XP_020945664.1 – cold shock domain-containing protein E1 isoform X4 in Sus scrofa

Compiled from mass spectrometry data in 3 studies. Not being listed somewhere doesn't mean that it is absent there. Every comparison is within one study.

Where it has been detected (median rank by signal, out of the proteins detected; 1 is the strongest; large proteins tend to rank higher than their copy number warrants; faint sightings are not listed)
- muscle satellite cells	rank 550 of 2700 (1 study)
- skeletal muscle	rank 1200 of 1800 (2 studies, 990 to 1300)
- skeletal muscle (thigh)	rank 1200 of 1700 (1 study)